PDE6D Retinal rod rhodopsin-sensitive cGMP 3',5'-cyclic phosphodiesterase subunit delta in Homo sapiens (entries 1 to 181 of 363)

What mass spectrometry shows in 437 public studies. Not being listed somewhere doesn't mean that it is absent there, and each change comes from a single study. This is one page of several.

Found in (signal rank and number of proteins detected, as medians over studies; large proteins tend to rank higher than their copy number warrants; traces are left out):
  medulloblastoma tumor — rank 1400 of 8300 (1 study)
  iPSC-derived midbrain dopaminergic neurons — rank 1400 of 6800 (2 studies, 1000 to 1800)
  HMy2.C1R cells — rank 1500 of 7700 (1 study)
  SK-N-BE(2)-C cells — rank 1300 of 4700 (1 study)
  blastocyst — rank 1600 of 5800 (1 study)
  bronchoalveolar lavage fluid — rank 930 of 1800 (1 study)
  heart — rank 1400 of 4200 (1 study)
  cerebral organoids — rank 1900 of 6800 (5 studies, 1400 to 2800)
  2-cell embryo — rank 1800 of 6100 (1 study)
  MDA-MB-415 cells — rank 1500 of 4000 (1 study)
  medulloblastoma — rank 2000 of 7700 (2 studies, 1400 to 2700)
  lymphoma cell lines — rank 2300 of 9100 (1 study)
  COR-L24 cells — rank 2200 of 8500 (1 study)
  SUP-T1 cells — rank 1200 of 2700 (2 studies, 620 to 1900)
  gingival fibroblasts (Homo sapiens with Human alphaherpesvirus 1) — rank 1700 of 5200 (1 study)
  SW1463 cells — rank 2200 of 8600 (1 study)
  SK-MEL-2 cells — rank 2000 of 6600 (1 study)
  iPSC-derived dopaminergic neurons — rank 2300 of 8800 (1 study)
  placenta — rank 1200 of 2500 (1 study)
  induced neurons — rank 1900 of 5900 (3 studies, 1600 to 5600)
  Jurkat cells — rank 2000 of 6500 (13 studies, middle half 1700 to 3000)
  BT-20 cells — rank 1600 of 4000 (1 study)
  brainstem — rank 1600 of 4000 (1 study)
  brain — rank 1900 of 5500 (2 studies, 1300 to 2500)
  germinal vesicle oocytes — rank 2000 of 6000 (1 study)
  articular chondrocytes — rank 2200 of 7200 (1 study)
  iPSC-derived neurons — rank 2100 of 6900 (5 studies, 1200 to 2900)
  LS174T cells — rank 2000 of 6000 (1 study)
  telencephalic organoids — rank 2100 of 5900 (1 study)
  pheochromocytoma cells — rank 1700 of 3600 (1 study)
  differentiated neural progenitor cells — rank 2200 of 5900 (1 study)
  T cells — rank 1500 of 3000 (3 studies, 1300 to 3200)
  mature monocyte-derived dendritic cells (Homo sapiens with human herpesvirus 1) — rank 1800 of 3800 (1 study)
  frontal cortex — rank 1900 of 4100 (3 studies, 1700 to 2500)
  OPM-2 cells — rank 2600 of 8100 (1 study)
  cultured adipocytes — rank 2200 of 6000 (1 study)
  teratoma — rank 1700 of 3400 (1 study)
  frontal lobe — rank 1600 of 3000 (1 study)
  induced pluripotent stem cells — rank 2600 of 7900 (7 studies, 750 to 4900)
  LGG275 astrocytoma cells — rank 2200 of 5300 (1 study)
  medulla oblongata — rank 1600 of 2900 (1 study)
  sperm — rank 2000 of 4500 (4 studies, 720 to 2700)
  neutrophils — rank 2100 of 5000 (1 study)
  neural progenitor cells — rank 2600 of 7500 (2 studies, 2400 to 2800)
  A1847 cells — rank 2000 of 4400 (1 study)
  mature monocyte-derived dendritic cells (Homo sapiens with human herpesvirus 2) — rank 1900 of 3800 (1 study)
  iPSC-derived cortical neurons — rank 2200 of 5500 (2 studies, 2200 to 2300)
  MM.1S cells — rank 2500 of 6800 (5 studies, 2300 to 4600)
  cardiac microtissue — rank 1800 of 3300 (1 study)
  aortic smooth muscle cells — rank 2200 of 5300 (1 study)
  PeTa cells — rank 1900 of 3700 (1 study)
  BJ-5ta cells — rank 2500 of 6400 (1 study)
  prostate cancer cells — rank 3000 of 9600 (1 study)
  monocyte-derived mature dendritic cells — rank 1900 of 3900 (1 study)
  AC16 cells — rank 2500 of 6500 (2 studies, 2200 to 2700)
  monocyte-derived macrophages — rank 2300 of 5800 (3 studies, 1600 to 3800)
  MV4-11 cells — rank 2800 of 8100 (2 studies, 2100 to 3500)
  LX-2 cells — rank 2600 of 7300 (2 studies, 2500 to 2800)
  skin organoid epidermis — rank 2600 of 7100 (1 study)
  HCC1937 cells — rank 2000 of 4100 (1 study)
  HEK293T cells — rank 2500 of 6400 (23 studies, middle half 2000 to 3200)
  monocyte-derived mature dendritic cells (Homo sapiens with Human alphaherpesvirus 2) — rank 2000 of 3900 (1 study)
  stem cell-derived cerebral organoids — rank 2400 of 5600 (1 study)
  leukemic stem/progenitor cells — rank 2800 of 7800 (1 study)
  skin-derived mast cells — rank 2000 of 4100 (1 study)
  mobilized peripheral blood CD34+ cells — rank 2900 of 8300 (1 study)
  colon cancer cells — rank 2500 of 6100 (1 study)
  neural stem cells — rank 3000 of 8400 (2 studies, 2500 to 3400)
  THP-1 macrophages — rank 2400 of 5500 (2 studies, 1900 to 3000)
  AGS cells — rank 2300 of 5200 (2 studies, 2200 to 2500)
  left ventricle — rank 2700 of 6700 (2 studies, 2400 to 3000)
  22Rv1 cells — rank 2600 of 6000 (3 studies, 2300 to 3600)
  T24 cells — rank 2600 of 6100 (2 studies, 1200 to 3900)
  H1299 cells — rank 2900 of 7300 (3 studies, 1900 to 3200)
  breast — rank 2900 of 7300 (1 study)
  hippocampal graft (Homo sapiens with Mus musculus) — rank 3000 of 7600 (1 study)
  mammary xenograft tumor (Homo sapiens with Mus musculus) — rank 3100 of 8100 (1 study)
  LPS141 cells — rank 2800 of 6600 (1 study)
  PC-3 cells — rank 2800 of 6900 (5 studies, 2600 to 4100)
  liver metastasis — rank 2900 of 7000 (1 study)
  BT-474 cells — rank 3100 of 8000 (2 studies, 2300 to 3800)
  HEK293 cells — rank 2900 of 7100 (22 studies, middle half 2400 to 4000)
  PNT1A cells — rank 2500 of 5300 (1 study)
  Huh7 cells — rank 3300 of 9000 (4 studies, 2100 to 3600)
  olfactory bulb — rank 2000 of 3300 (1 study)
  thymus — rank 2000 of 3100 (1 study)
  monocyte-derived mature dendritic cells (Homo sapiens with Human alphaherpesvirus 1) — rank 2200 of 3900 (1 study)
  dentate gyrus — rank 2500 of 4900 (1 study)
  cholangiocytes — rank 3100 of 7500 (1 study)
  adrenal gland — rank 2700 of 5600 (2 studies, 2400 to 3000)
  WaGa cells (Homo sapiens with Merkel cell polyomavirus) — rank 2400 of 4200 (1 study)
  HUVEC-CS cells — rank 2800 of 5900 (1 study)
  glioblastoma — rank 3400 of 8300 (2 studies, 2900 to 3800)
  iPSC-derived cardiomyocyte differentiation culture — rank 2400 of 4400 (1 study)
  cortical organoids — rank 2600 of 4900 (3 studies, 2400 to 2800)
  SW480 cells — rank 3300 of 7900 (5 studies, 2900 to 4100)
  skin tumor — rank 3000 of 6500 (1 study)
  RCC4 cells — rank 3000 of 6300 (1 study)
  iPSC-derived astrocytes — rank 3100 of 6900 (3 studies, 2400 to 4700)
  MCF7 cells — rank 3000 of 6400 (10 studies, middle half 2600 to 3100)
  Flp-In T-REx 293 cells — rank 3400 of 8300 (1 study)
  CD4+ T cells — rank 3300 of 7700 (2 studies, 2800 to 3800)
  blood neutrophils — rank 2500 of 4500 (2 studies, 2000 to 3100)
  NB4 cells — rank 2300 of 3800 (1 study)
  myocardium — rank 2900 of 6000 (1 study)
  OVCAR-8 cells — rank 2400 of 4100 (2 studies, 1500 to 3400)
  KM12C cells — rank 3100 of 6800 (1 study)
  cardiac fibroblasts — rank 2400 of 3900 (1 study)
  iPSC-derived macrophages — rank 3700 of 9100 (1 study)
  endothelial colony forming cells — rank 3500 of 8300 (1 study)
  white matter — rank 2800 of 5200 (2 studies, 1900 to 3700)
  macrophages — rank 2400 of 3900 (1 study)
  kidney organoids — rank 2300 of 3500 (1 study)
  cardiac organoids — rank 3100 of 6600 (1 study)
  LP-1 cells — rank 3500 of 8100 (1 study)
  RKO cells — rank 3200 of 6600 (2 studies, 2800 to 3500)
  dermal fibroblasts — rank 3000 of 6100 (4 studies, 2300 to 4000)
  NCI-H23 cells — rank 3000 of 6100 (2 studies, 2200 to 3800)
  SH-SY5Y cells — rank 3400 of 7500 (8 studies, middle half 2800 to 5000)
  451Lu cells — rank 2500 of 4000 (1 study)
  DLD-1 cells — rank 3700 of 8900 (3 studies, 3200 to 4400)
  cardiac endothelial cells — rank 3600 of 8400 (1 study)
  MDA-MB-468 cells — rank 4100 of 11000 (1 study)
  testis — rank 3000 of 5700 (1 study)
  substantia nigra — rank 2800 of 5000 (2 studies, 2600 to 3100)
  jejunal enterocytes — rank 3100 of 6200 (1 study)
  melanoma cells — rank 3100 of 6100 (2 studies, 2900 to 3400)
  memory T cells — rank 3000 of 5500 (1 study)
  Panc-1 cells — rank 3400 of 7200 (4 studies, 2800 to 3900)
  EA.hy926 cells — rank 3500 of 7900 (2 studies, 2900 to 4200)
  soleus muscle — rank 3000 of 5800 (1 study)
  SK-MEL-28 cells — rank 4200 of 11000 (1 study)
  stratum corneum — rank 2400 of 3500 (1 study)
  pelvis — rank 3000 of 5400 (1 study)
  bone marrow stromal stem cells — rank 2500 of 3700 (1 study)
  intermediate monocytes — rank 2600 of 4100 (1 study)
  HEK293 Flp-In cells — rank 3700 of 8400 (1 study)
  BE(2)-C cells — rank 3500 of 7400 (1 study)
  thoracic aorta — rank 3400 of 6800 (1 study)
  pancreatic stellate cells — rank 2700 of 4200 (1 study)
  paraganglioma — rank 2400 of 3500 (1 study)
  MOLT-4 cells — rank 3200 of 6100 (1 study)
  aortic valve — rank 2500 of 3800 (1 study)
  skin fibroblasts — rank 2900 of 5100 (2 studies, 2800 to 3100)
  embryonic stem cells — rank 3500 of 7100 (2 studies, 2200 to 4800)
  aortic endothelial cells — rank 3800 of 8600 (1 study)
  MDA-MB-231 cells — rank 3300 of 6400 (9 studies, middle half 3100 to 4900)
  1321N1 cells — rank 4300 of 11000 (1 study)
  T-REx-293 cells — rank 3900 of 8900 (1 study)
  DU145 cells — rank 3300 of 6200 (2 studies, 2600 to 3900)
  platelets — rank 2600 of 3800 (2 studies, 2400 to 2800)
  cerebellum — rank 2600 of 3700 (1 study)
  peripheral blood mononuclear cells — rank 3100 of 5500 (2 studies, 2900 to 3400)
  Hs 578T cells — rank 3100 of 5500 (1 study)
  ChiPS4 cells — rank 2600 of 3900 (1 study)
  dermal lymphatic endothelial cells — rank 2900 of 4600 (1 study)
  prostate cancer organoids — rank 3600 of 7100 (1 study)
  choroid plexus organoids — rank 3400 of 6300 (1 study)
  high-grade glioma — rank 2900 of 4600 (1 study)
  HMC3 cells — rank 3900 of 8100 (2 studies, 2400 to 5300)
  occipital cortex — rank 2700 of 3800 (1 study)
  KM12SM cells — rank 3500 of 6700 (1 study)
  DAOY cells — rank 3300 of 5900 (2 studies, 2300 to 4300)
  MelJuSo cells — rank 3500 of 6700 (1 study)
  mammary epithelial and breast cancer cell lines — rank 2800 of 4300 (1 study)
  A375 cells — rank 3700 of 7100 (6 studies, 2300 to 5900)
  HUVEC — rank 4100 of 8900 (2 studies, 3800 to 4400)
  MKL-1 cells (Homo sapiens with Merkel cell polyomavirus) — rank 2700 of 3900 (1 study)
  MIA PaCa-2 cells — rank 3100 of 5200 (4 studies, 2800 to 3400)
  liver endothelial cells — rank 4100 of 8400 (1 study)
  HAP1 cells — rank 3700 of 7100 (8 studies, middle half 3400 to 4600)
  A431 cells — rank 3500 of 6200 (2 studies, 2800 to 4100)
  rectal cancer — rank 2800 of 4000 (1 study)
  A549 cells — rank 3900 of 7700 (10 studies, middle half 3000 to 4800)
  brain microvascular endothelial cells — rank 3600 of 6300 (2 studies, 3000 to 4100)
  K562 cells — rank 3900 of 7700 (3 studies, 3200 to 4000)
  Capan-2 cells — rank 3100 of 4900 (1 study)
  naive T cells — rank 3300 of 5400 (1 study)
  HCT116 cells — rank 3700 of 6700 (14 studies, middle half 3200 to 4400)
  Calu-3 cells (Homo sapiens with Severe acute respiratory syndrome coronavirus 2) — rank 3900 of 7500 (2 studies, 3000 to 4800)
  HEL cells — rank 3300 of 5500 (1 study)